Title: Mus musculus Camk4, Calcium/calmodulin-dependent protein kinase type IV

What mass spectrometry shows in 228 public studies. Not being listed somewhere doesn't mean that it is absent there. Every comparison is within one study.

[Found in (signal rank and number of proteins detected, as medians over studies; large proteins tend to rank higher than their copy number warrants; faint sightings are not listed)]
• forebrain excitatory neurons [#320 of 4700 (1 study)]
• nucleus accumbens [#470 of 3600 (2 studies, 410 to 540)]
• cerebellum [#480 of 3500 (12 studies, middle half 420 to 700)]
• primary neurons [#890 of 9200 (1 study)]
• prefrontal cortex [#820 of 5600 (4 studies, 630 to 1300)]
• striatum [#780 of 4900 (10 studies, middle half 620 to 880)]
• thalamus [#1200 of 8800 (1 study)]
• Purkinje cells [#680 of 2600 (1 study)]
• hippocampal neurons [#1200 of 7300 (2 studies, 980 to 1300)]
• frontal cortex [#890 of 4200 (3 studies, 730 to 1700)]
• thymus [#1300 of 7800 (3 studies, 380 to 1600)]
• T cells [#1200 of 6100 (3 studies, 650 to 1400)]
• cerebral cortex [#1100 of 4800 (14 studies, middle half 970 to 1300)]
• γδT17 cells [#1300 of 6100 (1 study)]
• brain [#1200 of 4400 (44 studies, middle half 780 to 1400)]
• activated splenocytes [#1300 of 5000 (1 study)]
• sperm [#1200 of 4200 (3 studies, 670 to 1600)]
• cytotoxic T cells [#1600 of 6600 (5 studies, 1400 to 2200)]
• corpus callosum [#1400 of 5100 (2 studies, 1200 to 1600)]
• mixed forebrain culture [#1100 of 3300 (1 study)]
• cortex [#1200 of 3400 (4 studies, 450 to 1600)]
• naive CD4+ T cells [#1200 of 3800 (3 studies, 550 to 1900)]
• dentate gyrus [#1400 of 4700 (1 study)]
• hippocampus [#1400 of 4300 (42 studies, middle half 1000 to 1500)]
• CD4+ T cells [#1800 of 6600 (8 studies, middle half 1600 to 2300)]
• hippocampal CA pyramidal cell layer [#1300 of 3800 (1 study)]
• Th17 cells [#1600 of 4600 (2 studies, 1500 to 1600)]
• Th2 cells [#2000 of 7200 (2 studies, 1800 to 2200)]
• hypothalamus [#1900 of 6200 (6 studies, 1300 to 3200)]
• olfactory bulb [#1800 of 5200 (2 studies, 1200 to 2400)]
• medial prefrontal cortex [#1300 of 2400 (1 study)]
• cortical thymic epithelial cells [#1400 of 2900 (1 study)]
• caudate putamen [#1000 of 1500 (1 study)]
• CD8+ T cells [#2100 of 6500 (13 studies, middle half 1600 to 2600)]
• cultured hippocampal neurons [#1800 of 4400 (1 study)]
• naive CD8+ T cells [#2000 of 4700 (2 studies, 1900 to 2100)]
• T-cell blasts [#1900 of 4100 (1 study)]
• brainstem [#2200 of 5000 (2 studies, 1300 to 3100)]
• cortical neurons [#2200 of 5200 (8 studies, middle half 1400 to 2800)]
• cortico-hippocampal neurons [#1900 of 3800 (1 study)]
• spermatocytes [#2600 of 7000 (1 study)]
• testis [#3000 of 8400 (3 studies, 2700 to 5900)]
• activated CD4+ T cells [#2300 of 4600 (2 studies, 2200 to 2400)]
• retina [#2800 of 6100 (5 studies, 1800 to 3000)]
• spinal cord [#2200 of 3500 (3 studies, 1500 to 2500)]
• forebrain [#3300 of 7600 (1 study)]
• kidney [#2900 of 5800 (3 studies, 2500 to 3800)]
• spleen T cells [#2300 of 3300 (1 study)]
• inhibitory forebrain neurons [#2500 of 3800 (1 study)]
• cortical neurons (Mus musculus with West Nile virus) [#3100 of 4800 (1 study)]
• mini-oocytes [#3500 of 6000 (1 study)]
• spleen [#3700 of 6400 (2 studies, 1900 to 5400)]
• neural retina [#3700 of 6200 (2 studies, 3400 to 3900)]
• midbrain [#3400 of 5100 (1 study)]
• lymph node T cells [#4000 of 7000 (1 study)]
• brain endothelial cells [#4100 of 7200 (1 study)]
• embryonic cerebral cortex [#3900 of 6200 (2 studies, 3000 to 4900)]
• spermatogonia [#4000 of 5900 (2 studies, 3100 to 4900)]

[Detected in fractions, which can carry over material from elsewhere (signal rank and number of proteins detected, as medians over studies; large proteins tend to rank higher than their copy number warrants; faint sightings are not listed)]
• cerebral cortex, cytosol [#350 of 8200 (1 study)]
• brain, pericentric heterochromatin [#220 of 2800 (1 study)]
• brain, nucleus [#270 of 3100 (1 study)]
• hippocampus, cytosol [#640 of 7800 (1 study)]
• striatum, synaptosomes [#960 of 7800 (1 study)]
• cortical neuron neurites, neurites [#800 of 4500 (1 study)]
• cerebral cortex, synaptoneurosomes [#1200 of 8600 (1 study)]
• cortical neuron soma, soma [#1100 of 5800 (1 study)]
• frontal cortex, synaptosomes [#790 of 3000 (1 study)]
• cerebral cortex, synaptosomes [#1200 of 6400 (2 studies, 1100 to 1200)]
• hippocampus, synaptosomes [#1500 of 6400 (2 studies, 1400 to 1600)]
• brain microvessels, microvascular fragments [#2300 of 9100 (1 study)]

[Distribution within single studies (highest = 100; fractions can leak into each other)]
• brain 100, liver 24, kidney 19
• thymus 100, spleen 8
• brain 100, liver 21, kidney 20
• brain 100
• cerebellum 100, frontal cortex 40, striatum 37, hippocampus 28, down to tectum 19

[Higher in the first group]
• quiescent primary lung fibroblasts from mice, grown to confluence in culture | 450 mOsm/l medium vs 350 mOsm/l control, both at 37 °C | 1.4x (n=2)
• quiescent primary lung fibroblasts from mice, grown to confluence in culture | 32 °C vs 37 °C, both in 350 mOsm/l medium | 1.3x (n=2)
• mouse MIN6 pancreatic beta-cells | Tmed6 knockdown vs control | 1.6x (n=4)
• neocortex lysate of CD-1 mice | P0 vs E17 | 2.7x (n=3)
• oocytes isolated from mouse ovaries | postnatal day 5 vs day 2 | 13x (n=6)
• sorted male germ cells from mouse testis | round spermatids vs late diplotene spermatocytes | 12x (n=3)
• spleen of C57BL/6J mice | 4 weeks vs 1 week of age | 2.4x (n=10)

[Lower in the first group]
• primary CD4+ T cells from mice transduced with an empty vector | CD3/CD28 activation for 24 h vs non-stimulated, empty vector | 1.5x (n=4)
• primary CD4+ T cells from mice transduced with an empty vector | CD3/CD28 activation for 48 h vs non-stimulated, empty vector | 1.5x (n=4)
• naive CD4+ T cells purified from spleens of mice | 24 h activation with anti-CD3/CD28 vs resting, young mice | 2x (n=3)
• oocytes isolated from mouse ovaries | postnatal day 15 vs day 10 | 2.5x (n=6)
• YFP-high sorted Purkinje neurons of mice | Mfn2 knockout vs control, at 8 weeks | 1.5x (n=3)
• sorted male germ cells from mouse testis | zygotene vs leptotene spermatocytes | 1.8x (n=3)
• sorted male germ cells from mouse testis | early pachytene vs zygotene spermatocytes | 1.5x (n=3)
• sorted male germ cells from mouse testis | early diplotene vs late pachytene spermatocytes | 4.1x (n=3)
• striatum of mice | R6/2 vs non-carrier, both with astrocyte-targeted ZFP | 4.6x (n=3)
• testes of adult mice | Mov10l1 conditional knockout vs littermate control | 16x (n=5)

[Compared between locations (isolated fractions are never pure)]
• Mus musculus | brain capillary fraction vs whole brain lysate | 7.5x lower (n=4)
• Mus musculus | isolated brain endothelial cells vs full brain tissue | 67x lower (n=4)
• Mus musculus synaptic membranes | cerebellum vs hippocampus, males | 4x higher (n=4)
• Mus musculus | cerebellum vs frontal cortex | 2.5x higher (n=8)
• Mus musculus | dentate gyrus granule cells vs CA pyramidal cells | 3.3x lower (n=2)
• Mus musculus | dorsal spinal cord vs dorsal root ganglia | 2.1x higher (n=6)
• Mus musculus | kidney vs brain | 5.5x lower (n=2)
• Mus musculus | kidney vs brain | 5.1x lower (n=2)
• Mus musculus | liver vs brain | 4.2x lower (n=2)
• Mus musculus | liver vs brain | 4.9x lower (n=2)
• Mus musculus T-cell blasts | exosomes vs parental cell lysate | 3.9x lower (n=3)
• Mus musculus T-cell blasts | exosomes vs parental cell lysate | 2.9x lower (n=3)
• Mus musculus | thymus vs spleen | 11x higher (n=3)

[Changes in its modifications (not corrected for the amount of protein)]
• S353 phosphorylation (P08414): hippocampus of adult male C57BL/6N mice | pilocarpine-induced status epilepticus vs mock treatment, both 4 h after, diazepam given to both | 1.7x higher (n=4)
• S396 phosphorylation (P08414): cultured hippocampal neurons from mouse embryos (DIV21) | high KCl (56 mM, 5 min) vs low KCl (5.6 mM, 5 min) | 1.8x higher (n=4)
• S433 phosphorylation (P08414): cortex of 4-6 week-old mice | TrkC D240A;D242A knock-in vs wild type | 1.6x lower (n=4)
• S433 phosphorylation (P08414): hippocampus of adult male C57BL/6N mice | pilocarpine-induced status epilepticus vs mock treatment, both 4 h after, diazepam given to both | 2.3x higher (n=4)
• S433 phosphorylation (P08414): hippocampus of adult male C57BL/6N mice | pilocarpine-induced status epilepticus vs mock treatment, both 24 h after, diazepam given to both | 1.4x higher (n=4)
• T196 phosphorylation (P08414): cortex of 4-6 week-old mice | TrkC D240A;D242A knock-in vs wild type | 1.7x higher (n=4)
• T196 phosphorylation (P08414): cultured hippocampal neurons from mouse embryos (DIV21) | high KCl (56 mM, 5 min) vs low KCl (5.6 mM, 5 min) | 1.8x higher (n=4)
• T196 phosphorylation (P08414): striatum of mice | low dose SKF vs vehicle | 4.8x higher (n=4)
• T424 phosphorylation (P08414): hippocampus of adult male C57BL/6N mice | pilocarpine-induced status epilepticus vs mock treatment, both 4 h after, diazepam given to both | 1.5x higher (n=4)
• T424 phosphorylation (P08414): hippocampus of adult male C57BL/6N mice | pilocarpine-induced status epilepticus vs mock treatment, both 24 h after, diazepam given to both | 1.6x higher (n=4)